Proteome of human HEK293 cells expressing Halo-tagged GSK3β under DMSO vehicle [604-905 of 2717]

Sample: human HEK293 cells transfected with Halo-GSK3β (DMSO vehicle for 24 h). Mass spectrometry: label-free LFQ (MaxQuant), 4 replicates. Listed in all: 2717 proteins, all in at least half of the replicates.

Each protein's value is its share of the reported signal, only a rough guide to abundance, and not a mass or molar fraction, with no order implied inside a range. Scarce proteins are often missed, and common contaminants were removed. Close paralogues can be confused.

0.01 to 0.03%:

| Gene | Description |
| --- | --- |
| AARS1 | Alanine--tRNA ligase, cytoplasmic |
| ABCF1 | ATP-binding cassette sub-family F member 1 |
| ACO2 | Aconitate hydratase, mitochondrial |
| ACOT13 | Acyl-coenzyme A thioesterase 13 |
| ACP1 | Low molecular weight phosphotyrosine protein phosphatase |
| ACTL6A | Actin-like protein 6A |
| ACTN1 | Alpha-actinin-1 |
| ADI1 | Acireductone dioxygenase |
| AHSA1 | Activator of 90 kDa heat shock protein ATPase homolog 1 |
| AIFM1 | Apoptosis-inducing factor 1, mitochondrial |
| AIMP1 | Aminoacyl tRNA synthase complex-interacting multifunctional protein 1 |
| AIMP2 | Aminoacyl tRNA synthase complex-interacting multifunctional protein 2 |
| AK1 | Adenylate kinase isoenzyme 1 |
| ALDH9A1 | 4-trimethylaminobutyraldehyde dehydrogenase |
| ALDOC | Fructose-bisphosphate aldolase C |
| ANP32B | Acidic leucine-rich nuclear phosphoprotein 32 family member B |
| ANXA7 | Annexin A7 |
| AP1B1 | AP-1 complex subunit beta-1 |
| AP1M1 | AP-1 complex subunit mu-1 |
| AP2A1 | AP-2 complex subunit alpha-1 |
| API5 | Apoptosis inhibitor 5 |
| APMAP | Adipocyte plasma membrane-associated protein |
| ARCN1 | Coatomer subunit delta |
| ARL3 | ADP-ribosylation factor-like protein 3 |
| ARPC1A | Actin-related protein 2/3 complex subunit 1A |
| ARPC5 | Actin-related protein 2/3 complex subunit 5 |
| ASNS | Asparagine synthetase [glutamine-hydrolyzing] |
| ATAD3A | ATPase family AAA domain-containing protein 3A |
| ATP1B3 | Sodium/potassium-transporting ATPase subunit beta-3 |
| ATP5MK | ATP synthase F(0) complex subunit k, mitochondrial |
| ATP5PF | ATP synthase peripheral stalk subunit F6, mitochondrial |
| ATP6V1A | V-type proton ATPase catalytic subunit A |
| ATP6V1B2 | V-type proton ATPase subunit B, brain isoform |
| BAG2 | BAG family molecular chaperone regulator 2 |
| BAG6 | Large proline-rich protein BAG6 |
| BASP1 | Brain acid soluble protein 1 |
| BCAP31 | B-cell receptor-associated protein 31 |
| BCLAF1 | Bcl-2-associated transcription factor 1 |
| BLVRA | Biliverdin reductase A |
| BOLA2 | BolA-like protein 2 |
| BRIX1 | Ribosome biogenesis protein BRX1 homolog |
| BZW1 | eIF5-mimic protein 2 |
| CAD | Multifunctional protein CAD |
| CAPN2 | Calpain-2 catalytic subunit |
| CAPNS1 | Calpain small subunit 1 |
| CAPZA2 | F-actin-capping protein subunit alpha-2 |
| CBX3 | Chromobox protein homolog 3 |
| CCAR2 | Cell cycle and apoptosis regulator protein 2 |
| CFL2 | Cofilin-2 |
| CHD4 | Chromodomain-helicase-DNA-binding protein 4 |
| CHMP2A | Charged multivesicular body protein 2a |
| CHORDC1 | Cysteine and histidine-rich domain-containing protein 1 |
| CLIC4 | Chloride intracellular channel protein 4 |
| CMPK1 | UMP-CMP kinase |
| CNDP2 | Cytosolic non-specific dipeptidase |
| CNPY2 | Protein canopy homolog 2 |
| COPA | Coatomer subunit alpha |
| COPB1 | Coatomer subunit beta |
| COPB2 | Coatomer subunit beta' |
| COPS3 | COP9 signalosome complex subunit 3 |
| COPS8 | COP9 signalosome complex subunit 8 |
| COX5B | Cytochrome c oxidase subunit 5B, mitochondrial |
| COX6B1 | Cytochrome c oxidase subunit 6B1 |
| COX7A2 | Cytochrome c oxidase subunit 7A2, mitochondrial |
| CPSF6 | Cleavage and polyadenylation specificity factor subunit 6 |
| CPVL | Probable serine carboxypeptidase CPVL |
| CTTN | Src substrate cortactin |
| CUL5 | Cullin-5 |
| CYFIP1 | Cytoplasmic FMR1-interacting protein 1 |
| DAD1 | Dolichyl-diphosphooligosaccharide--protein glycosyltransferase subunit DAD1 |
| DBI | Acyl-CoA-binding protein |
| DCTN2 | Dynactin subunit 2 |
| DCXR | L-xylulose reductase |
| DDX18 | ATP-dependent RNA helicase DDX18 |
| DDX46 | Probable ATP-dependent RNA helicase DDX46 |
| DDX6 | Probable ATP-dependent RNA helicase DDX6 |
| DIABLO | Diablo IAP-binding mitochondrial protein |
| DLD | Dihydrolipoyl dehydrogenase, mitochondrial |
| DLST | Dihydrolipoyllysine-residue succinyltransferase component of 2-oxoglutarate dehydrogenase complex, mitochondrial |
| DNAJC7 | DnaJ homolog subfamily C member 7 |
| DNAJC8 | DnaJ homolog subfamily C member 8 |
| DNM1L | Dynamin-1-like protein |
| DNM2 | Dynamin-2 |
| DNPH1 | 5-hydroxymethyl-dUMP N-hydrolase |
| DPYSL2 | Dihydropyrimidinase-related protein 2 |
| DPYSL3 | Dihydropyrimidinase-related protein 3 |
| DSP | Desmoplakin |
| DTYMK | Thymidylate kinase |
| DUT | Deoxyuridine 5'-triphosphate nucleotidohydrolase, mitochondrial |
| ECH1 | Delta(3,5)-Delta(2,4)-dienoyl-CoA isomerase, mitochondrial |
| EEF1A2 | Elongation factor 1-alpha 2 |
| EIF3H | Eukaryotic translation initiation factor 3 subunit H |
| EIF3J | Eukaryotic translation initiation factor 3 subunit J |
| EIF3M | Eukaryotic translation initiation factor 3 subunit M |
| EIF4E | Eukaryotic translation initiation factor 4E |
| EIF4G1 | Eukaryotic translation initiation factor 4 gamma 1 |
| EIF5B | Eukaryotic translation initiation factor 5B |
| ELAC2 | Zinc phosphodiesterase ELAC protein 2 |
| ENAH | Protein enabled homolog |
| ESD | S-formylglutathione hydrolase |
| ESYT1 | Extended synaptotagmin-1 |
| ETFB | Electron transfer flavoprotein subunit beta |
| FARSA | Phenylalanine--tRNA ligase alpha subunit |
| FARSB | Phenylalanine--tRNA ligase beta subunit |
| FBL | rRNA 2'-O-methyltransferase fibrillarin |
| FDXR | NADPH:adrenodoxin oxidoreductase, mitochondrial |
| FUBP1 | Far upstream element-binding protein 1 |
| FXR2 | RNA-binding protein FXR2 |
| G6PD | Glucose-6-phosphate 1-dehydrogenase |
| GCN1 | Stalled ribosome sensor GCN1 |
| GDI1 | Rab GDP dissociation inhibitor alpha |
| GET3 | ATPase GET3 |
| GFPT1 | Glutamine--fructose-6-phosphate aminotransferase [isomerizing] 1 |
| GGCT | Gamma-glutamylcyclotransferase |
| GLUD1/GLUD2 | Glutamate dehydrogenase 1, mitochondrial |
| GNB2 | Guanine nucleotide-binding protein G(I)/G(S)/G(T) subunit beta-2 |
| GNS | N-acetylglucosamine-6-sulfatase |
| GOT2 | Aspartate aminotransferase, mitochondrial |
| GRB2 | Growth factor receptor-bound protein 2 |
| GRWD1 | Glutamate-rich WD repeat-containing protein 1 |
| GSK3B | Glycogen synthase kinase-3 beta |
| GTF2I | General transcription factor II-I |
| GTPBP4 | GTP-binding protein 4 |
| HACD3 | Very-long-chain (3R)-3-hydroxyacyl-CoA dehydratase 3 |
| HARS1 | Histidine--tRNA ligase, cytoplasmic |
| HDGF | Hepatoma-derived growth factor |
| HEATR1 | HEAT repeat-containing protein 1 |
| HEXA | Beta-hexosaminidase subunit alpha |
| HMGA1 | High mobility group protein HMG-I/HMG-Y |
| HMGCS1 | Hydroxymethylglutaryl-CoA synthase, cytoplasmic |
| HNRNPH2 | Heterogeneous nuclear ribonucleoprotein H2 |
| HNRNPUL1 | Heterogeneous nuclear ribonucleoprotein U-like protein 1 |
| HSD17B4 | Peroxisomal multifunctional enzyme type 2 |
| HYOU1 | Hypoxia up-regulated protein 1 |
| IDH1 | Isocitrate dehydrogenase [NADP] cytoplasmic |
| IDH3B | Isocitrate dehydrogenase [NAD] subunit beta, mitochondrial |
| IFT27 | Intraflagellar transport protein 27 homolog |
| ISOC1 | Isochorismatase domain-containing protein 1 |
| ITGB1 | Integrin beta-1 |
| KARS1 | Lysine--tRNA ligase |
| KDELR1/KDELR2 | ER lumen protein-retaining receptor 1 |
| KDM3B | Lysine-specific demethylase 3B |
| KIF5B | Kinesin-1 heavy chain |
| KPNA6 | Importin subunit alpha-7 |
| KRT19 | Keratin, type I cytoskeletal 19 |
| KTN1 | Kinectin |
| LAP3 | Cytosol aminopeptidase |
| LCP1 | Plastin-2 |
| LMAN1 | Protein ERGIC-53 |
| LSM12 | Protein LSM12 |
| LUC7L2 | Putative RNA-binding protein Luc7-like 2 |
| MANF | Mesencephalic astrocyte-derived neurotrophic factor |
| MAPK1 | Mitogen-activated protein kinase 1 |
| MARCKS | Myristoylated alanine-rich C-kinase substrate |
| MARS1 | Methionine--tRNA ligase, cytoplasmic |
| MAT2B | Methionine adenosyltransferase 2 subunit beta |
| MCM6 | DNA replication licensing factor MCM6 |
| ME2 | NAD-dependent malic enzyme, mitochondrial |
| METAP2 | Methionine aminopeptidase 2 |
| MRTO4 | mRNA turnover protein 4 homolog |
| MTCH2 | Mitochondrial carrier homolog 2 |
| MYBBP1A | Myb-binding protein 1A |
| MYDGF | Myeloid-derived growth factor |
| NAMPT | Nicotinamide phosphoribosyltransferase |
| NANS | N-acetylneuraminate-9-phosphate synthase |
| NAP1L4 | Nucleosome assembly protein 1-like 4 |
| NCBP1 | Nuclear cap-binding protein subunit 1 |
| NDUFA4 | Cytochrome c oxidase subunit NDUFA4 |
| NDUFS2 | NADH dehydrogenase [ubiquinone] iron-sulfur protein 2, mitochondrial |
| NDUFS3 | NADH dehydrogenase [ubiquinone] iron-sulfur protein 3, mitochondrial |
| NMT1 | Glycylpeptide N-tetradecanoyltransferase 1 |
| NOP2 | 28S rRNA (cytosine(4447)-C(5))-methyltransferase |
| NOP56 | Nucleolar protein 56 |
| NPC2 | NPC intracellular cholesterol transporter 2 |
| NSUN2 | RNA cytosine C(5)-methyltransferase NSUN2 |
| NUP93 | Nuclear pore complex protein Nup93 |
| OTUB1 | Ubiquitin thioesterase OTUB1 |
| PABPN1 | Polyadenylate-binding protein 2 |
| PAFAH1B1 | Platelet-activating factor acetylhydrolase IB subunit beta |
| PAIP1 | Polyadenylate-binding protein-interacting protein 1 |
| PBDC1 | Protein PBDC1 |
| PCYOX1 | Prenylcysteine oxidase 1 |
| PDCD6 | Programmed cell death protein 6 |
| PDCD6IP | Programmed cell death 6-interacting protein |
| PDHA1 | Pyruvate dehydrogenase E1 component subunit alpha, somatic form, mitochondrial |
| PELP1 | Proline-, glutamic acid- and leucine-rich protein 1 |
| PEPD | Xaa-Pro dipeptidase |
| PFAS | Phosphoribosylformylglycinamidine synthase |
| PFKP | ATP-dependent 6-phosphofructokinase, platelet type |
| PGAM5 | Serine/threonine-protein phosphatase PGAM5, mitochondrial |
| PGLS | 6-phosphogluconolactonase |
| PGM3 | Phosphoacetylglucosamine mutase |
| PHPT1 | 14 kDa phosphohistidine phosphatase |
| PIN1 | Peptidyl-prolyl cis-trans isomerase NIMA-interacting 1 |
| PITPNB | Phosphatidylinositol transfer protein beta isoform |
| PPAN | Suppressor of SWI4 1 homolog |
| PPIF | Peptidyl-prolyl cis-trans isomerase F, mitochondrial |
| PPIL1 | Peptidyl-prolyl cis-trans isomerase-like 1 |
| PPM1G | Protein phosphatase 1G |
| PPP1CB | Serine/threonine-protein phosphatase PP1-beta catalytic subunit |
| PPP1R7 | Protein phosphatase 1 regulatory subunit 7 |
| PPP2R2A | Serine/threonine-protein phosphatase 2A 55 kDa regulatory subunit B alpha isoform |
| PRDX4 | Peroxiredoxin-4 |
| PRDX5 | Peroxiredoxin-5, mitochondrial |
| PRMT5 | Protein arginine N-methyltransferase 5 |
| PRPF40A | Pre-mRNA-processing factor 40 homolog A |
| PRPS1 | Ribose-phosphate pyrophosphokinase 1 |
| PSMA2 | Proteasome subunit alpha type-2 |
| PSMC2 | 26S proteasome regulatory subunit 7 |
| PSMC3 | 26S proteasome regulatory subunit 6A |
| PSMD4 | 26S proteasome non-ATPase regulatory subunit 4 |
| PSMD6 | 26S proteasome non-ATPase regulatory subunit 6 |
| PSMD8 | 26S proteasome non-ATPase regulatory subunit 8 |
| PSME1 | Proteasome activator complex subunit 1 |
| PUF60 | Poly(U)-binding-splicing factor PUF60 |
| PYCR2 | Pyrroline-5-carboxylate reductase 2 |
| PYGB | Glycogen phosphorylase, brain form |
| RAB14 | Ras-related protein Rab-14 |
| RAB1B/RAB1C | Ras-related protein Rab-1B |
| RAB2A | Ras-related protein Rab-2A |
| RAD23B | UV excision repair protein RAD23 homolog B |
| RANBP2 | E3 SUMO-protein ligase RanBP2 |
| RBM14 | RNA-binding protein 14 |
| RBM39 | RNA-binding protein 39 |
| RBM4 | RNA-binding protein 4 |
| RCC1 | Regulator of chromosome condensation |
| REEP5 | Receptor expression-enhancing protein 5 |
| RNH1 | Ribonuclease inhibitor |
| RPA3 | Replication protein A 14 kDa subunit |
| RPN2 | Dolichyl-diphosphooligosaccharide--protein glycosyltransferase subunit 2 |
| RPS15 | Small ribosomal subunit protein uS19 |
| RRM1 | Ribonucleoside-diphosphate reductase large subunit |
| RTN3 | Reticulon-3 |
| RTRAF | RNA transcription, translation and transport factor protein |
| SAE1 | SUMO-activating enzyme subunit 1 |
| SAFB2 | Scaffold attachment factor B2 |
| SBDS | Ribosome maturation protein SBDS |
| SDHB | Succinate dehydrogenase [ubiquinone] iron-sulfur subunit, mitochondrial |
| SEC13 | Protein SEC13 homolog |
| SEC22B | Vesicle-trafficking protein SEC22b |
| SEC23B | Protein transport protein Sec23B |
| SEC61A1 | Protein transport protein Sec61 subunit alpha isoform 1 |
| SEPTIN11 | Septin-11 |
| SF1 | Splicing factor 1 |
| SF3B6 | Splicing factor 3B subunit 6 |
| SFXN1 | Sideroflexin-1 |
| SLIRP | SRA stem-loop-interacting RNA-binding protein, mitochondrial |
| SMC4 | Structural maintenance of chromosomes protein 4 |
| SMU1 | WD40 repeat-containing protein SMU1 |
| SNRNP40 | U5 small nuclear ribonucleoprotein 40 kDa protein |
| SNRNP70 | U1 small nuclear ribonucleoprotein 70 kDa |
| SNRPA1 | U2 small nuclear ribonucleoprotein A' |
| SNRPE | Small nuclear ribonucleoprotein E |
| SNRPG/SNRPGP15 | Small nuclear ribonucleoprotein G |
| SPTAN1 | Spectrin alpha chain, non-erythrocytic 1 |
| SPTBN1 | Spectrin beta chain, non-erythrocytic 1 |
| SRP14 | Signal recognition particle 14 kDa protein |
| SRP72 | Signal recognition particle subunit SRP72 |
| SRRT | Serrate RNA effector molecule homolog |
| SRSF12/SRSF10 | Serine/arginine-rich splicing factor 12 |
| STAT1 | Signal transducer and activator of transcription 1-alpha/beta |
| STOML2 | Stomatin-like protein 2, mitochondrial |
| STT3A | Dolichyl-diphosphooligosaccharide--protein glycosyltransferase subunit STT3A |
| STUB1 | E3 ubiquitin-protein ligase CHIP |
| SULT1A1/SULT1A2 | Sulfotransferase 1A1 |
| SURF4 | Surfeit locus protein 4 |
| SYAP1 | Synapse-associated protein 1 |
| TACO1 | Translational activator of cytochrome c oxidase 1 |
| TAF15 | TATA-binding protein-associated factor 2N |
| TARDBP | TAR DNA-binding protein 43 |
| TCOF1 | Treacle protein |
| THRAP3 | Thyroid hormone receptor-associated protein 3 |
| TIMM13 | Mitochondrial import inner membrane translocase subunit Tim13 |
| TIMM8A | Mitochondrial import inner membrane translocase subunit Tim8 A |
| TLE3 | Transducin-like enhancer protein 3 |
| TMED10 | Transmembrane emp24 domain-containing protein 10 |
| TMED9 | Transmembrane emp24 domain-containing protein 9 |
| TMSB4X | Thymosin beta-4 |
| TMX1 | Thioredoxin-related transmembrane protein 1 |
| TOMM22 | Mitochondrial import receptor subunit TOM22 homolog |
| TOP1 | DNA topoisomerase 1 |
| TP53 | Cellular tumor antigen p53 |
| TRIP13 | Pachytene checkpoint protein 2 homolog |
| TSPAN3 | Tetraspanin-3 |
| TTLL12 | Tubulin--tyrosine ligase-like protein 12 |
| TXNDC12 | Thioredoxin domain-containing protein 12 |
| TYMS | Thymidylate synthase |
| UFC1 | Ubiquitin-fold modifier-conjugating enzyme 1 |
| UGP2 | UTP--glucose-1-phosphate uridylyltransferase |
| UPF1 | Regulator of nonsense transcripts 1 |
| UQCRC1 | Cytochrome b-c1 complex subunit 1, mitochondrial |
| UQCRC2 | Cytochrome b-c1 complex subunit 2, mitochondrial |
| UTP18 | U3 small nucleolar RNA-associated protein 18 homolog |
| VAPA | Vesicle-associated membrane protein-associated protein A |
| VPS26A | Vacuolar protein sorting-associated protein 26A |
| VPS29 | Vacuolar protein sorting-associated protein 29 |
| VPS35 | Vacuolar protein sorting-associated protein 35 |
| WARS1 | Tryptophan--tRNA ligase, cytoplasmic |
| XPO5 | Exportin-5 |
| YARS1 | Tyrosine--tRNA ligase, cytoplasmic |
| YWHAH | 14-3-3 protein eta |
| ZNF207 | BUB3-interacting and GLEBS motif-containing protein ZNF207 |